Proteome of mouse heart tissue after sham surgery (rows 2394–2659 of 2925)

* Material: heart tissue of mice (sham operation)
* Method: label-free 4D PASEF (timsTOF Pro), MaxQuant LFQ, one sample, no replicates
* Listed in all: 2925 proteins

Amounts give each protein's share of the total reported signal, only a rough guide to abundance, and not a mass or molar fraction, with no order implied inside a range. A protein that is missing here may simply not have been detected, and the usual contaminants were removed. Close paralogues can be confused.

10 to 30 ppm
gene_name	accession	protein_name
Abcb1a	P21447	ATP-dependent translocase ABCB1
Abcf3	Q8K268	ATP-binding cassette sub-family F member 3
Abhd12	Q99LR1	Lysophosphatidylserine lipase ABHD12
Abhd5	Q9DBL9	1-acylglycerol-3-phosphate O-acyltransferase ABHD5
Acly	Q91V92	ATP-citrate synthase
Acot11	Q8VHQ9	Acyl-coenzyme A thioesterase 11
Adcy6	Q01341	Adenylate cyclase type 6
Aip	O08915	AH receptor-interacting protein
Alox5	P48999	Polyunsaturated fatty acid 5-lipoxygenase
Alpl	P09242	Alkaline phosphatase, tissue-nonspecific isozyme
Anks1a	P59672	Ankyrin repeat and SAM domain-containing protein 1A
Anp32b	Q9EST5	Acidic leucine-rich nuclear phosphoprotein 32 family member B
Ap3b1	Q9Z1T1	AP-3 complex subunit beta-1
Arfgap2	Q99K28	ADP-ribosylation factor GTPase-activating protein 2
Arfip1	G5E8V9	Arfaptin-1
Arih1	Q9Z1K5	E3 ubiquitin-protein ligase ARIH1
Aspscr1	Q8VBT9	Tether containing UBX domain for GLUT4
Ate1	Q9Z2A5	Arginyl-tRNA--protein transferase 1
Atp6v1c1	Q9Z1G3	V-type proton ATPase subunit C 1
Atp6v1h	Q8BVE3	V-type proton ATPase subunit H
Atp8a1	P70704	Phospholipid-transporting ATPase IA
Atxn2l	Q7TQH0	Ataxin-2-like protein
Bag5	Q8CI32	BAG family molecular chaperone regulator 5
Bcas3	Q8CCN5	BCAS3 microtubule associated cell migration factor
Bclaf1	Q8K019	Bcl-2-associated transcription factor 1
Btnl9	Q8BJE2	Butyrophilin-like protein 9
Ca3	P16015	Carbonic anhydrase 3
Carnmt1	Q80UY1	Carnosine N-methyltransferase
Cbx5	Q61686	Chromobox protein homolog 5
Ccny	Q8BGU5	Cyclin-Y
Celf2	Q9Z0H4	CUGBP Elav-like family member 2
Chchd7	Q8K2Q5	Coiled-coil-helix-coiled-coil-helix domain-containing protein 7
Chid1	Q922Q9	Chitinase domain-containing protein 1
Ckap5	A2AGT5	Cytoskeleton-associated protein 5
Clcc1	Q99LI2	Chloride channel CLIC-like protein 1
Clta	O08585	Clathrin light chain A
Coro7	Q9D2V7	Coronin-7
Cpsf7	Q8BTV2	Cleavage and polyadenylation specificity factor subunit 7
Cyth1/Cyth3/Cyth2	Q9QX11	Cytohesin-1
Dars2	Q8BIP0	Aspartate--tRNA ligase, mitochondrial
Dcaf7	P61963	DDB1- and CUL4-associated factor 7
Dcaf8	Q8N7N5	DDB1- and CUL4-associated factor 8
Dctn4	Q8CBY8	Dynactin subunit 4
Derl2	Q8BNI4	Derlin-2
Dip2b	Q3UH60	Disco-interacting protein 2 homolog B
Dkc1	Q9ESX5	H/ACA ribonucleoprotein complex subunit DKC1
Dlg1	Q811D0	Disks large homolog 1
Dmpk	P54265	Myotonin-protein kinase
Dnaja1	P63037	DnaJ homolog subfamily A member 1
Dnajc7	Q9QYI3	DnaJ homolog subfamily C member 7
Dnajc8	Q6NZB0	DnaJ homolog subfamily C member 8
Dnlz	Q9D113	DNL-type zinc finger protein
Drg2	Q9QXB9	Developmentally-regulated GTP-binding protein 2
Dusp23	Q6NT99	Dual specificity protein phosphatase 23
Dynlt1	P51807	Dynein light chain Tctex-type 1
Efemp1	Q8BPB5	EGF-containing fibulin-like extracellular matrix protein 1
Efr3a	Q8BG67	Protein EFR3 homolog A
Eif2a	Q8BJW6	Eukaryotic translation initiation factor 2A
Enah	Q03173	Protein enabled homolog
Enoph1	Q8BGB7	Enolase-phosphatase E1
Enpep	P16406	Glutamyl aminopeptidase
Epb41l2	O70318	Band 4.1-like protein 2
Epm2aip1	Q8VEH5	EPM2A-interacting protein 1
Eps15	P42567	Epidermal growth factor receptor substrate 15
Exoc4	O35382	Exocyst complex component 4
F11r	O88792	Junctional adhesion molecule A
Faf2	Q3TDN2	FAS-associated factor 2
Fam185a	Q7TPD2	Protein FAM185A
Fastkd2	Q922E6	FAST kinase domain-containing protein 2, mitochondrial
Fbxo6	Q9QZN4	F-box only protein 6
Fbxo7	Q3U7U3	F-box only protein 7
Fhl3	Q9R059	Four and a half LIM domains protein 3
Fhod3	Q76LL6	FH1/FH2 domain-containing protein 3
Foxred1	Q3TQB2	FAD-dependent oxidoreductase domain-containing protein 1
Fxr2	Q9WVR4	RNA-binding protein FXR2
G6pc3	Q6NSQ9	Glucose-6-phosphatase 3
Gbp6	A0A0G2JDV3	Guanylate-binding protein 6
Gmppa	Q922H4	Mannose-1-phosphate guanylyltransferase regulatory subunit alpha
Gna13	P27601	Guanine nucleotide-binding protein subunit alpha-13
Golga3	P55937	Golgin subfamily A member 3
Gpc4	P51655	Glypican-4
Gpt2	Q8BGT5	Alanine aminotransferase 2
Gss	P51855	Glutathione synthetase
Gstt2	Q61133	Glutathione S-transferase theta-2
Gucy1b1	O54865	Guanylate cyclase soluble subunit beta-1
Guf1	Q8C3X4	Translation factor Guf1, mitochondrial
Hdac2	P70288	Histone deacetylase 2
Hdgfl3/Hdgfl2	Q9JMG7	Hepatoma-derived growth factor-related protein 3
Hikeshi	Q9DD02	Protein Hikeshi
Hnmt	Q91VF2	Histamine N-methyltransferase
Hook3	Q8BUK6	Protein Hook homolog 3
Hspa12a	Q8K0U4	Heat shock 70 kDa protein 12A
Hycc1	Q6P9N1	Hyccin
Iigp1	Q9QZ85	Interferon-inducible GTPase 1
Impdh2	P24547	Inosine-5'-monophosphate dehydrogenase 2
Ipo4	Q8VI75	Importin-4
Irgm1	Q60766	Immunity-related GTPase family M protein 1
Itga5	P11688	Integrin alpha-5
Kif1b/Kif1a	Q60575	Kinesin-like protein KIF1B
Kpna6	O35345	Importin subunit alpha-7
L3hypdh	Q9CXA2	Trans-L-3-hydroxyproline dehydratase
Lamp2	P17047	Lysosome-associated membrane glycoprotein 2
Lemd2	Q6DVA0	LEM domain-containing protein 2
Lgals3bp	Q07797	Galectin-3-binding protein
Lgals9	O08573	Galectin-9
Lin7c/Lin7a	O88952	Protein lin-7 homolog C
Lipt1	Q8VCM4	Lipoyl amidotransferase LIPT1, mitochondrial
Lipt2	Q9D009	Octanoyl-[acyl-carrier-protein]:protein N-octanoyltransferase LIPT2, mitochondrial
Lrp1	Q91ZX7	Prolow-density lipoprotein receptor-related protein 1
Lsm12	Q9D0R8	Protein LSM12
Ltbp4	Q8K4G1	Latent-transforming growth factor beta-binding protein 4
Luc7l3	Q5SUF2	Luc7-like protein 3
Lyn	P25911	Tyrosine-protein kinase Lyn
Lyrm7	Q9DA03	Complex III assembly factor LYRM7
Lyrm9	Q3UN90	LYR motif-containing protein 9
Lztfl1	Q9JHQ5	Leucine zipper transcription factor-like protein 1
Man2c1	Q91W89	Alpha-mannosidase 2C1
Map1lc3b	Q9CQV6	Microtubule-associated protein 1 light chain 3 beta
Map2k3	O09110	Dual specificity mitogen-activated protein kinase kinase 3
Mapk8ip3	Q9ESN9	C-Jun-amino-terminal kinase-interacting protein 3
Mapre3	Q6PER3	Microtubule-associated protein RP/EB family member 3
Mboat7	Q8CHK3	Membrane-bound acylglycerophosphatidylinositol O-acyltransferase MBOAT7
Mief2	Q5NCS9	Mitochondrial dynamics protein MID49
Miga2	Q8BK03	Mitoguardin 2
Mlst8	Q9DCJ1	Target of rapamycin complex subunit LST8
Mrps10	Q80ZK0	Small ribosomal subunit protein uS10m
Mta2	Q9R190	Metastasis-associated protein MTA2
Mtg1	Q8R2R6	Mitochondrial ribosome-associated GTPase 1
Mthfd2l	D3YZG8	Bifunctional methylenetetrahydrofolate dehydrogenase/cyclohydrolase 2, mitochondrial
Mtus2	Q3UHD3	Microtubule-associated tumor suppressor candidate 2 homolog
Mul1	Q8VCM5	Mitochondrial ubiquitin ligase activator of NFKB 1
Mybbp1a	Q7TPV4	Myb-binding protein 1A
Myl1	P05977	Myosin light chain 1/3, skeletal muscle isoform
Myot	Q9JIF9	Myotilin
Mypn	Q5DTJ9	Myopalladin
Naa11/Naa10	Q3UX61	N-alpha-acetyltransferase 11
Nckap1	P28660	Nck-associated protein 1
Ncstn	P57716	Nicastrin
Nek7	Q9ES74	Serine/threonine-protein kinase Nek7
Nisch	Q80TM9	Nischarin
Nln	Q91YP2	Neurolysin, mitochondrial
Nos3	P70313	Nitric oxide synthase 3
Nptn	P97300	Neuroplastin
Nudt9	Q8BVU5	ADP-ribose pyrophosphatase, mitochondrial
Nup54	Q8BTS4	Nuclear pore complex protein Nup54
Osbpl8	B9EJ86	Oxysterol-binding protein-related protein 8
Pabpn1	Q8CCS6	Polyadenylate-binding protein 2
Paip1	Q8VE62	Polyadenylate-binding protein-interacting protein 1
Pals2	Q9JLB0	Protein PALS2
Pars2	Q8CFI5	Probable proline--tRNA ligase, mitochondrial
Pbxip1	Q3TVI8	Pre-B-cell leukemia transcription factor-interacting protein 1
Pde3a	Q9Z0X4	cGMP-inhibited 3',5'-cyclic phosphodiesterase 3A
Pex11b	Q9Z210	Peroxisomal membrane protein 11B
Pex3	Q9QXY9	Peroxisomal biogenesis factor 3
Pgam5	Q8BX10	Serine/threonine-protein phosphatase PGAM5, mitochondrial
Pgm3	Q9CYR6	Phosphoacetylglucosamine mutase
Phka1	P18826	Phosphorylase b kinase regulatory subunit alpha, skeletal muscle isoform
Phospho1	Q8R2H9	Phosphoethanolamine/phosphocholine phosphatase
Pip4k2c	Q91XU3	Phosphatidylinositol 5-phosphate 4-kinase type-2 gamma
Pisd	Q8BSF4	Phosphatidylserine decarboxylase proenzyme, mitochondrial
Ppcs	Q8VDG5	Phosphopantothenate--cysteine ligase
Ppm1g	Q61074	Protein phosphatase 1G
Ppp2r5c	Q60996	Serine/threonine-protein phosphatase 2A 56 kDa regulatory subunit gamma isoform
Ppp2r5e	Q61151	Serine/threonine-protein phosphatase 2A 56 kDa regulatory subunit epsilon isoform
Prkaa1	Q5EG47	5'-AMP-activated protein kinase catalytic subunit alpha-1
Prkca/Prkcb	P20444	Protein kinase C alpha type
Prkg1	P0C605	cGMP-dependent protein kinase 1
Prmt5	Q8CIG8	Protein arginine N-methyltransferase 5
Ptbp2	Q91Z31	Polypyrimidine tract-binding protein 2
Puf60	Q3UEB3	Poly(U)-binding-splicing factor PUF60
Pxdn	Q3UQ28	Peroxidasin homolog
Q9D7E4	Q9D7E4	UPF0449 protein C19orf25 homolog
Rab3gap2	Q8BMG7	Rab3 GTPase-activating protein non-catalytic subunit
Rabggta	Q9JHK4	Geranylgeranyl transferase type-2 subunit alpha
Rae1	Q8C570	mRNA export factor
Raly	Q64012	RNA-binding protein Raly
Rangap1	P46061	Ran GTPase-activating protein 1
Rbm14	Q8C2Q3	RNA-binding protein 14
Rbm8a	Q9CWZ3	RNA-binding protein 8A
Rbp1	Q00915	Retinol-binding protein 1
Rigi	Q6Q899	Antiviral innate immune response receptor RIG-I
Rnf7	Q9WTZ1	RING-box protein 2
Rprd1b	Q9CSU0	Regulation of nuclear pre-mRNA domain-containing protein 1B
Rraga/Rragb	Q80X95	Ras-related GTP-binding protein A
Rragc	Q99K70	Ras-related GTP-binding protein C
RtcA	Q9D7H3	RNA 3'-terminal phosphate cyclase
Sae1	Q9R1T2	SUMO-activating enzyme subunit 1
Sart3	Q9JLI8	Spliceosome associated factor 3, U4/U6 recycling protein
Sco1	Q5SUC9	Protein SCO1 homolog, mitochondrial
Sec11a	Q9R0P6	Signal peptidase complex catalytic subunit SEC11A
Sec63	Q8VHE0	Translocation protein SEC63 homolog
Septin9	Q80UG5	Septin-9
Serpina3n	Q91WP6	Serine protease inhibitor A3N
Sf3a3	Q9D554	Splicing factor 3A subunit 3
Sf3b5	Q923D4	Splicing factor 3B subunit 5
Sh3glb2	Q8R3V5	Endophilin-B2
Shmt1	P50431	Serine hydroxymethyltransferase, cytosolic
Sirt4	Q8R216	NAD-dependent protein lipoamidase sirtuin-4, mitochondrial
Slc12a4	Q9JIS8	Solute carrier family 12 member 4
Slc20a2	Q80UP8	Sodium-dependent phosphate transporter 2
Slc25a24	Q8BMD8	Mitochondrial adenyl nucleotide antiporter SLC25A24
Slc25a34	A2ADF7	Solute carrier family 25 member 34
Slc25a35	Q5SWT3	Solute carrier family 25 member 35
Slc4a3	P16283	Anion exchange protein 3
Smad4	P97471	Mothers against decapentaplegic homolog 4
Smap2	Q7TN29	Stromal membrane-associated protein 2
Smarcc2	Q6PDG5	SWI/SNF complex subunit SMARCC2
Smu1	Q3UKJ7	WD40 repeat-containing protein SMU1
Snap47	Q8R570	Synaptosomal-associated protein 47
Snapin	Q9Z266	SNARE-associated protein Snapin
Snrpd1	P62315	Small nuclear ribonucleoprotein Sm D1
Snx27	Q3UHD6	Sorting nexin-27
Snx6	Q6P8X1	Sorting nexin-6
Stat1	P42225	Signal transducer and activator of transcription 1
Steap3	Q8CI59	Metalloreductase STEAP3
Steap4	Q923B6	Metalloreductase STEAP4
Stk38	Q91VJ4	Serine/threonine-protein kinase 38
Stt3a	P46978	Dolichyl-diphosphooligosaccharide--protein glycosyltransferase subunit STT3A
Stt3b	Q3TDQ1	Dolichyl-diphosphooligosaccharide--protein glycosyltransferase subunit STT3B
Stxbp1	O08599	Syntaxin-binding protein 1
Syap1	Q9D5V6	Synapse-associated protein 1
Syne2	Q6ZWQ0	Nesprin-2
Synpo2	Q91YE8	Synaptopodin-2
Tapbp	Q9R233	Tapasin
Tatdn1	Q6P8M1	Deoxyribonuclease TATDN1
Tbl2	Q9R099	Transducin beta-like protein 2
TCAIM	Q66JZ4	T-cell activation inhibitor, mitochondrial
Tgfb1i1	Q62219	Transforming growth factor beta-1-induced transcript 1 protein
Thbd	P15306	Thrombomodulin
Tinagl1	Q99JR5	Tubulointerstitial nephritis antigen-like
Tm9sf3	Q9ET30	Transmembrane 9 superfamily member 3
Tmem33	Q9CR67	Transmembrane protein 33
Tnpo3	Q6P2B1	Transportin-3
Tpm2	P58774	Tropomyosin beta chain
Tpr	F6ZDS4	Nucleoprotein TPR
Trappc3	O55013	Trafficking protein particle complex subunit 3
Trappc5	Q9CQA1	Trafficking protein particle complex subunit 5
Trim25	Q61510	E3 ubiquitin/ISG15 ligase TRIM25
Trmt10c	Q3UFY8	tRNA methyltransferase 10 homolog C
Tstd3	Q9D0B5	Thiosulfate sulfurtransferase/rhodanese-like domain-containing protein 3
Tubb3	Q9ERD7	Tubulin beta-3 chain
Uap1	Q91YN5	UDP-N-acetylhexosamine pyrophosphorylase
Uba2	Q9Z1F9	SUMO-activating enzyme subunit 2
Ubac1	Q8VDI7	Ubiquitin-associated domain-containing protein 1
Ube2f	Q9CY34	NEDD8-conjugating enzyme UBE2F
Ube2o	Q6ZPJ3	(E3-independent) E2 ubiquitin-conjugating enzyme UBE2O
Ubqln4	Q99NB8	Ubiquilin-4
Ubr3	Q5U430	E3 ubiquitin-protein ligase UBR3
Uchl5	Q9WUP7	Ubiquitin carboxyl-terminal hydrolase isozyme L5
Ufsp2	Q99K23	Ufm1-specific protease 2
Uqcc5	Q8C1Q6	Ubiquinol-cytochrome c reductase complex assembly factor 5
Uqcc6	Q8BTC1	Ubiquinol-cytochrome c reductase complex assembly factor 6
Usp24	B1AY13	Ubiquitin carboxyl-terminal hydrolase 24
Usp39	Q3TIX9	Ubiquitin carboxyl-terminal hydrolase 39
Usp47	Q8BY87	Ubiquitin carboxyl-terminal hydrolase 47
Vasp	P70460	Vasodilator-stimulated phosphoprotein
Vcan	Q62059	Versican core protein
Vps26c	O35075	Vacuolar protein sorting-associated protein 26C
Vps36	Q91XD6	Vacuolar protein-sorting-associated protein 36
Vps45	P97390	Vacuolar protein sorting-associated protein 45
Wars2	Q9CYK1	Tryptophan--tRNA ligase, mitochondrial
Wdr37	Q8CBE3	WD repeat-containing protein 37
Wdr77	Q99J09	Methylosome protein WDR77
Xpo7	Q9EPK7	Exportin-7
Yap1	P46938	Transcriptional coactivator YAP1
Ythdf3	Q8BYK6	YTH domain-containing family protein 3